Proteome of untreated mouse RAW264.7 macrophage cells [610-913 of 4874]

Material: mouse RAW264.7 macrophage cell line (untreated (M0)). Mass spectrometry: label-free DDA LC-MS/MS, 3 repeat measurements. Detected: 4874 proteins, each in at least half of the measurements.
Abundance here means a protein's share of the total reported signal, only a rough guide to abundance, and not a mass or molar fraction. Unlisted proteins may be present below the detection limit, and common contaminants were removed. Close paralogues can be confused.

Myo1e (Unconventional myosin-Ie): 0.027%; Hexa (Beta-hexosaminidase subunit alpha): 0.027%; Atp6v1c1 (V-type proton ATPase subunit C 1): 0.027%; Cyrib (CYFIP-related Rac1 interactor B): 0.027%; Ssrp1 (FACT complex subunit SSRP1): 0.027%; Hadhb (Trifunctional enzyme subunit beta, mitochondrial): 0.027%; Rhog (Rho-related GTP-binding protein RhoG): 0.027%; Uap1l1 (UDP-N-acetylhexosamine pyrophosphorylase-like protein 1): 0.027%; Nop2 (28S rRNA (cytosine-C(5))-methyltransferase): 0.027%; Ddb1 (DNA damage-binding protein 1): 0.027%; Cotl1 (Coactosin-like protein): 0.027%; Dnm2 (Dynamin-2): 0.027%; Cox6c (Cytochrome c oxidase subunit 6C): 0.027%; Prrc2c (Protein PRRC2C): 0.027%.
Tmpo (Lamina-associated polypeptide 2, isoforms alpha/zeta): 0.027%; Apobr (Apolipoprotein B receptor): 0.027%; Glrx3 (Glutaredoxin-3): 0.027%; Txnl1 (Thioredoxin-like protein 1): 0.026%; Rad23b (UV excision repair protein RAD23 homolog B): 0.026%; Dnmt1 (DNA (cytosine-5)-methyltransferase 1): 0.026%; Eif3d (Eukaryotic translation initiation factor 3 subunit D): 0.026%; Nsf (Vesicle-fusing ATPase): 0.026%; Nolc1 (Nucleolar and coiled-body phosphoprotein 1): 0.026%; Cog1 (Conserved oligomeric Golgi complex subunit 1): 0.026%; Nup93 (Nuclear pore complex protein Nup93): 0.026%; Sdhb (Succinate dehydrogenase [ubiquinone] iron-sulfur subunit, mitochondrial): 0.026%; Rpl36a (Large ribosomal subunit protein eL42): 0.026%; Csde1 (Cold shock domain-containing protein E1): 0.026%.
Ddx18 (ATP-dependent RNA helicase DDX18): 0.026%; Tmed10 (Transmembrane emp24 domain-containing protein 10): 0.026%; Rpl37a (Large ribosomal subunit protein eL43): 0.026%; Ipo7 (Importin-7): 0.026%; Capza1 (F-actin-capping protein subunit alpha-1): 0.026%; Ak2 (Adenylate kinase 2, mitochondrial): 0.026%; Sec61a1 (Protein transport protein Sec61 subunit alpha isoform 1): 0.026%; S100a10 (Protein S100-A10): 0.026%; Lbr (Delta(14)-sterol reductase LBR): 0.026%; Hsd17b12 (Very-long-chain 3-oxoacyl-CoA reductase): 0.025%; Oat (Ornithine aminotransferase, mitochondrial): 0.025%; Mapk1 (Mitogen-activated protein kinase 1): 0.025%; Ddx46 (Probable ATP-dependent RNA helicase DDX46): 0.025%; Snrpd2 (Small nuclear ribonucleoprotein Sm D2): 0.025%.
Ube2n (Ubiquitin-conjugating enzyme E2 N): 0.025%; Snrnp70 (U1 small nuclear ribonucleoprotein 70 kDa): 0.025%; Lasp1 (LIM and SH3 domain protein 1): 0.025%; Smc3 (Structural maintenance of chromosomes protein 3): 0.025%; Api5 (Apoptosis inhibitor 5): 0.025%; Hp1bp3 (Heterochromatin protein 1-binding protein 3): 0.025%; Thrap3 (Thyroid hormone receptor-associated protein 3): 0.025%; Txndc5 (Thioredoxin domain-containing protein 5): 0.025%; Vapa (Vesicle-associated membrane protein-associated protein A): 0.025%; Idh3g (Isocitrate dehydrogenase [NAD] subunit gamma 1, mitochondrial): 0.025%; Dkc1 (H/ACA ribonucleoprotein complex subunit DKC1): 0.025%; Prdx4 (Peroxiredoxin-4): 0.025%; Ube2v1 (Ubiquitin-conjugating enzyme E2 variant 1): 0.025%; Rrp15 (RRP15-like protein): 0.025%.
Niban1 (Protein Niban 1): 0.025%; Elavl1 (ELAV-like protein 1): 0.024%; Map2k2 (Dual specificity mitogen-activated protein kinase kinase 2): 0.024%; Srsf2 (Serine/arginine-rich splicing factor 2): 0.024%; Eif4g2 (Eukaryotic translation initiation factor 4 gamma 2): 0.024%; Ecpas (Proteasome adapter and scaffold protein ECM29): 0.024%; Bzw1 (eIF5-mimic protein 2): 0.024%; Nasp (Nuclear autoantigenic sperm protein): 0.024%; Capza2 (F-actin-capping protein subunit alpha-2): 0.024%; Pdhb (Pyruvate dehydrogenase E1 component subunit beta, mitochondrial): 0.024%; Ppa1 (Inorganic pyrophosphatase): 0.024%; Top2a (DNA topoisomerase 2-alpha): 0.024%; Prmt1 (Protein arginine N-methyltransferase 1): 0.024%; Tecr (Very-long-chain enoyl-CoA reductase): 0.024%.
Rab5c (Ras-related protein Rab-5C): 0.024%; Eif3f (Eukaryotic translation initiation factor 3 subunit F): 0.024%; Fau (Ubiquitin-like FUBI-ribosomal protein eS30 fusion protein): 0.024%; Srsf3 (Serine/arginine-rich splicing factor 3): 0.024%; Puf60 (Poly(U)-binding-splicing factor PUF60): 0.024%; Ncbp1 (Nuclear cap-binding protein subunit 1): 0.024%; Pitpna (Phosphatidylinositol transfer protein alpha isoform): 0.024%; Ola1 (Obg-like ATPase 1): 0.024%; Psma2 (Proteasome subunit alpha type-2): 0.023%; Actn1 (Alpha-actinin-1): 0.023%; Arhgef1 (Rho guanine nucleotide exchange factor 1): 0.023%; Atp6v1e1 (V-type proton ATPase subunit E 1): 0.023%; Septin2 (Septin-2): 0.023%; S100a11 (Protein S100-A11): 0.023%.
Sec31a (Protein transport protein Sec31A): 0.023%; Sin3a (Paired amphipathic helix protein Sin3a): 0.023%; Ahsa1 (Activator of 90 kDa heat shock protein ATPase homolog 1): 0.023%; Eif3h (Eukaryotic translation initiation factor 3 subunit H): 0.023%; Pafah1b1 (Platelet-activating factor acetylhydrolase IB subunit beta): 0.023%; Cyb5a (Cytochrome b5): 0.023%; Alyref (THO complex subunit 4): 0.023%; Ipo4 (Importin-4): 0.023%; Sod2 (Superoxide dismutase [Mn], mitochondrial): 0.023%; Rac1 (Ras-related C3 botulinum toxin substrate 1): 0.023%; Bub3 (Mitotic checkpoint protein BUB3): 0.023%; Adh5 (Alcohol dehydrogenase class-3): 0.023%; Eif5b (Eukaryotic translation initiation factor 5B): 0.023%; Fen1 (Flap endonuclease 1): 0.023%.
Nucb1 (Nucleobindin-1): 0.023%; Por (NADPH--cytochrome P450 reductase): 0.023%; Tcof1 (Treacle protein): 0.023%; Hmga1 (High mobility group protein HMG-I/HMG-Y): 0.023%; Slc3a2 (Amino acid transporter heavy chain SLC3A2): 0.023%; Prkcsh (Glucosidase 2 subunit beta): 0.023%; Map2k1 (Dual specificity mitogen-activated protein kinase kinase 1): 0.023%; H2-K1 (H-2 class I histocompatibility antigen, K-D alpha chain): 0.023%; Smc1a (Structural maintenance of chromosomes protein 1A): 0.023%; Rbm22 (Pre-mRNA-splicing factor RBM22): 0.023%; Ndufv1 (NADH dehydrogenase [ubiquinone] flavoprotein 1, mitochondrial): 0.023%; Ctps1 (CTP synthase 1): 0.023%; Cbx3 (Chromobox protein homolog 3): 0.022%; Usp5 (Ubiquitin carboxyl-terminal hydrolase 5): 0.022%.
Psmb3 (Proteasome subunit beta type-3): 0.022%; Elmo1 (Engulfment and cell motility protein 1): 0.022%; Srsf4 (Serine/arginine-rich splicing factor 4): 0.022%; Psmd12 (26S proteasome non-ATPase regulatory subunit 12): 0.022%; Fmr1 (Fragile X messenger ribonucleoprotein 1): 0.022%; Znfx1 (NFX1-type zinc finger-containing protein 1): 0.022%; Smc2 (Structural maintenance of chromosomes protein 2): 0.022%; Erap1 (Endoplasmic reticulum aminopeptidase 1): 0.022%; Igf2r (Cation-independent mannose-6-phosphate receptor): 0.022%; Ubap2l (Ubiquitin-associated protein 2-like): 0.022%; Raly (RNA-binding protein Raly): 0.022%; Capn2 (Calpain-2 catalytic subunit): 0.022%; Sucla2 (Succinate--CoA ligase [ADP-forming] subunit beta, mitochondrial): 0.022%; Txnrd1 (Thioredoxin reductase 1, cytoplasmic): 0.022%.
Blmh (Bleomycin hydrolase): 0.022%; Coro1c (Coronin-1C): 0.022%; Dctn1 (Dynactin subunit 1): 0.022%; Eif3g (Eukaryotic translation initiation factor 3 subunit G): 0.022%; Lap3 (Cytosol aminopeptidase): 0.022%; Dbi (Acyl-CoA-binding protein): 0.022%; Esyt1 (Extended synaptotagmin-1): 0.022%; Aimp1 (Aminoacyl tRNA synthase complex-interacting multifunctional protein 1): 0.022%; Sae1 (SUMO-activating enzyme subunit 1): 0.022%; Nat10 (RNA cytidine acetyltransferase): 0.022%; Uba2 (SUMO-activating enzyme subunit 2): 0.022%; Lamtor2 (Ragulator complex protein LAMTOR2): 0.022%; Prkar1a (cAMP-dependent protein kinase type I-alpha regulatory subunit): 0.022%; Lamp1 (Lysosome-associated membrane glycoprotein 1): 0.022%.
Ide (Insulin-degrading enzyme): 0.022%; Aifm1 (Apoptosis-inducing factor 1, mitochondrial): 0.021%; Cdc37 (Hsp90 co-chaperone Cdc37): 0.021%; Lamp2 (Lysosome-associated membrane glycoprotein 2): 0.021%; Fkbp3 (Peptidyl-prolyl cis-trans isomerase FKBP3): 0.021%; Slc25a12 (Electrogenic aspartate/glutamate antiporter SLC25A12, mitochondrial): 0.021%; Rangap1 (Ran GTPase-activating protein 1): 0.021%; Akr1b8 (Aldose reductase-related protein 2): 0.021%; Tcea1 (Transcription elongation factor A protein 1): 0.021%; Eif4b (Eukaryotic translation initiation factor 4B): 0.021%; Tuba1c (Tubulin alpha-1C chain): 0.021%; Pdk1 ([Pyruvate dehydrogenase (acetyl-transferring)] kinase isozyme 1, mitochondrial): 0.021%; Atp6v0d1 (V-type proton ATPase subunit d 1): 0.021%; Septin11 (Septin-11): 0.021%.
Abcf2 (ATP-binding cassette sub-family F member 2): 0.021%; Pds5a (Sister chromatid cohesion protein PDS5 homolog A): 0.021%; Kars1 (Lysine--tRNA ligase): 0.021%; Stam2 (Signal transducing adapter molecule 2): 0.021%; Plxnb2 (Plexin-B2): 0.021%; Sgpl1 (Sphingosine-1-phosphate lyase 1): 0.021%; Farsa (Phenylalanine--tRNA ligase alpha subunit): 0.021%; Plek (Pleckstrin): 0.02%; Ppp2cb (Serine/threonine-protein phosphatase 2A catalytic subunit beta isoform): 0.02%; Caprin1 (Caprin-1): 0.02%; Luc7l2 (Putative RNA-binding protein Luc7-like 2): 0.02%; Arpc5 (Actin-related protein 2/3 complex subunit 5): 0.02%; Utp20 (Small subunit processome component 20 homolog): 0.02%; Dlst (Dihydrolipoyllysine-residue succinyltransferase component of 2-oxoglutarate dehydrogenase complex, mitochondrial): 0.02%.
Mtrex (Exosome RNA helicase MTR4): 0.02%; Glo1 (Lactoylglutathione lyase): 0.02%; Dstn (Destrin): 0.02%; Sarnp (SAP domain-containing ribonucleoprotein): 0.02%; Pgls (6-phosphogluconolactonase): 0.019%; Suclg1 (Succinate--CoA ligase [ADP/GDP-forming] subunit alpha, mitochondrial): 0.019%; Top1 (DNA topoisomerase 1): 0.019%; Vav1 (Proto-oncogene vav): 0.019%; Ubr4 (E3 ubiquitin-protein ligase UBR4): 0.019%; Plaa (Phospholipase A-2-activating protein): 0.019%; Nmt1 (Glycylpeptide N-tetradecanoyltransferase 1): 0.019%; Arhgap17 (Rho GTPase-activating protein 17): 0.019%; Gclm (Glutamate--cysteine ligase regulatory subunit): 0.019%; Pld4 (5'-3' exonuclease PLD4): 0.019%.
Snrpa (U1 small nuclear ribonucleoprotein A): 0.019%; Mat2a (S-adenosylmethionine synthase isoform type-2): 0.019%; Adsl (Adenylosuccinate lyase): 0.019%; Cnbp (CCHC-type zinc finger nucleic acid binding protein): 0.019%; Nsfl1c (NSFL1 cofactor p47): 0.019%; Mpeg1 (Macrophage-expressed gene 1 protein): 0.019%; Sub1 (Activated RNA polymerase II transcriptional coactivator p15): 0.019%; Ap2a1 (AP-2 complex subunit alpha-1): 0.019%; Csf1r (Macrophage colony-stimulating factor 1 receptor): 0.019%; Scp2 (Sterol carrier protein 2): 0.018%; Ostf1 (Osteoclast-stimulating factor 1): 0.018%; Acsl4 (Long-chain-fatty-acid--CoA ligase 4): 0.018%; Ergic3 (Endoplasmic reticulum-Golgi intermediate compartment protein 3): 0.018%; Arhgef7 (Rho guanine nucleotide exchange factor 7): 0.018%.
Ap1m1 (AP-1 complex subunit mu-1): 0.018%; Erp44 (Endoplasmic reticulum resident protein 44): 0.018%; Xrn2 (5'-3' exoribonuclease 2): 0.018%; Mta2 (Metastasis-associated protein MTA2): 0.018%; Atp5pb (ATP synthase peripheral stalk subunit b, mitochondrial): 0.018%; Sh3bgrl (Adapter Sh3bgrl): 0.018%; Dnm1l (Dynamin-1-like protein): 0.018%; Rbm39 (RNA-binding protein 39): 0.018%; Akap8 (A-kinase anchor protein 8): 0.018%; Sptan1 (Spectrin alpha chain, non-erythrocytic 1): 0.018%; Map4 (Microtubule-associated protein 4): 0.018%; Colgalt1 (Procollagen galactosyltransferase 1): 0.018%; Hmgcl (Hydroxymethylglutaryl-CoA lyase, mitochondrial): 0.018%; Calu (Calumenin): 0.018%.
Prkcd (Protein kinase C delta type): 0.018%; Mapre1 (Microtubule-associated protein RP/EB family member 1): 0.018%; Csk (Tyrosine-protein kinase CSK): 0.018%; Hsd17b4 (Peroxisomal multifunctional enzyme type 2): 0.018%; Acsl5 (Long-chain-fatty-acid--CoA ligase 5): 0.018%; Gnl3 (Guanine nucleotide-binding protein-like 3): 0.018%; Aldh1l2 (Mitochondrial 10-formyltetrahydrofolate dehydrogenase): 0.018%; Clta (Clathrin light chain A): 0.017%; Xpnpep1 (Xaa-Pro aminopeptidase 1): 0.017%; Mapk14 (Mitogen-activated protein kinase 14): 0.017%; Galnt7 (N-acetylgalactosaminyltransferase 7): 0.017%; Gtpbp4 (GTP-binding protein 4): 0.017%; Ndufs2 (NADH dehydrogenase [ubiquinone] iron-sulfur protein 2, mitochondrial): 0.017%; Cnpy2 (Protein canopy homolog 2): 0.017%.
Abcf1 (ATP-binding cassette sub-family F member 1): 0.017%; Bola2 (BolA-like protein 2): 0.017%; Xpot (Exportin-T): 0.017%; Atox1 (Copper transport protein ATOX1): 0.017%; Vcl (Vinculin): 0.017%; Ewsr1 (RNA-binding protein EWS): 0.017%; Tbcd (Tubulin-specific chaperone D): 0.017%; Pnp (Purine nucleoside phosphorylase): 0.017%; Ncln (BOS complex subunit NCLN): 0.017%; Vdac3 (Non-selective voltage-gated ion channel VDAC3): 0.017%; Dync1li1 (Cytoplasmic dynein 1 light intermediate chain 1): 0.017%; Mbnl1 (Muscleblind-like protein 1): 0.017%; Polr2a (DNA-directed RNA polymerase II subunit RPB1): 0.017%; Umps (Uridine 5'-monophosphate synthase): 0.017%.
Gas7 (Growth arrest-specific protein 7): 0.017%; Anxa3 (Annexin A3): 0.017%; Sumo3 (Small ubiquitin-related modifier 3): 0.017%; Exosc10 (Exosome complex component 10): 0.017%; Rprd1b (Regulation of nuclear pre-mRNA domain-containing protein 1B): 0.017%; Eif1a (Eukaryotic translation initiation factor 1A): 0.017%; Dbnl (Drebrin-like protein): 0.017%; Smchd1 (Structural maintenance of chromosomes flexible hinge domain-containing protein 1): 0.017%; Lman1 (Protein ERGIC-53): 0.017%; Larp1 (La-related protein 1): 0.017%; Actr1a (Alpha-centractin): 0.017%; Glod4 (Glyoxalase domain-containing protein 4): 0.017%; Fkbp1a (Peptidyl-prolyl cis-trans isomerase FKBP1A): 0.017%; Eif6 (Eukaryotic translation initiation factor 6): 0.017%.
Atl3 (Atlastin-3): 0.017%; Rab2a (Ras-related protein Rab-2A): 0.017%; Was (Actin nucleation-promoting factor WAS): 0.016%; Prmt5 (Protein arginine N-methyltransferase 5): 0.016%; Hdac1 (Histone deacetylase 1): 0.016%; Ero1a (ERO1-like protein alpha): 0.016%; Mogs (Mannosyl-oligosaccharide glucosidase): 0.016%; Gsr (Glutathione reductase, mitochondrial): 0.016%; Hcfc1 (Host cell factor 1): 0.016%; Nlrp3 (NACHT, LRR and PYD domains-containing protein 3): 0.016%; Ilf3 (Interleukin enhancer-binding factor 3): 0.016%; Ncapd2 (Condensin complex subunit 1): 0.016%; Sart3 (Spliceosome associated factor 3, U4/U6 recycling protein): 0.016%; Bcat2 (Branched-chain-amino-acid aminotransferase, mitochondrial): 0.016%.
Nup214 (Nuclear pore complex protein Nup214): 0.016%; Psip1 (PC4 and SFRS1-interacting protein): 0.016%; Ilf2 (Interleukin enhancer-binding factor 2): 0.016%; Psmb4 (Proteasome subunit beta type-4): 0.016%; Dnajb11 (DnaJ homolog subfamily B member 11): 0.016%; Ezr (Ezrin): 0.016%; Snrpd1 (Small nuclear ribonucleoprotein Sm D1): 0.016%; Polr2e (DNA-directed RNA polymerases I, II, and III subunit RPABC1): 0.016%; Bax (Apoptosis regulator BAX): 0.016%; Ndufab1 (Acyl carrier protein, mitochondrial): 0.016%; Isyna1 (Inositol-3-phosphate synthase 1): 0.016%; Pum3 (Pumilio homolog 3): 0.016%; Ankfy1 (Rabankyrin-5): 0.016%; Vps29 (Vacuolar protein sorting-associated protein 29): 0.016%.
Top2b (DNA topoisomerase 2-beta): 0.016%; Ddx39a (ATP-dependent RNA helicase DDX39A): 0.016%; Gsto1 (Glutathione S-transferase omega-1): 0.016%; Rigi (Antiviral innate immune response receptor RIG-I): 0.016%; Csnk2a1 (Casein kinase II subunit alpha): 0.016%; Plod3 (Multifunctional procollagen lysine hydroxylase and glycosyltransferase LH3): 0.016%; Psmb6 (Proteasome subunit beta type-6): 0.016%; Rps6ka3 (Ribosomal protein S6 kinase alpha-3): 0.016%; Psmd7 (26S proteasome non-ATPase regulatory subunit 7): 0.015%; Khdrbs1 (KH domain-containing, RNA-binding, signal transduction-associated protein 1): 0.015%; Usp15 (Ubiquitin carboxyl-terminal hydrolase 15): 0.015%; Flii (Protein flightless-1 homolog): 0.015%; Bsg (Basigin): 0.015%; Ctnnd1 (Catenin delta-1): 0.015%.
Ap2m1 (AP-2 complex subunit mu): 0.015%; Gsdmd (Gasdermin-D): 0.015%; Mtap (S-methyl-5'-thioadenosine phosphorylase): 0.015%; Slk (STE20-like serine/threonine-protein kinase): 0.015%; Son (Protein SON): 0.015%; Sf1 (Splicing factor 1): 0.015%; Atxn10 (Ataxin-10): 0.015%; Pnpt1 (Polyribonucleotide nucleotidyltransferase 1, mitochondrial): 0.015%; Rrp12 (RRP12-like protein): 0.015%; Uba6 (Ubiquitin-like modifier-activating enzyme 6): 0.015%.